# CHLRE_12g549852v5 (Uncharacterized protein), Chlamydomonas reinhardtii

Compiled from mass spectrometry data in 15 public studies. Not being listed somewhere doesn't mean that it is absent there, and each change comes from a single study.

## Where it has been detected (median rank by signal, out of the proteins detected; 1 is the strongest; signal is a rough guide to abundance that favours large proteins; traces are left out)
cultured cells  rank 1100 of 2700 (15 studies, middle half 910 to 1200)

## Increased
Chlamydomonas reinhardtii cells grown photoautotrophically in TP medium (strains CC-124, CC-125 and CC-4375 IFT46::YFP) | high light for 24 h vs normal light | 1.7× (n=12)

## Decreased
Chlamydomonas reinhardtii CC-4349 cells grown photoautotrophically | very low CO2 (24 h) vs high CO2, in wild type | 1.8× (n=6)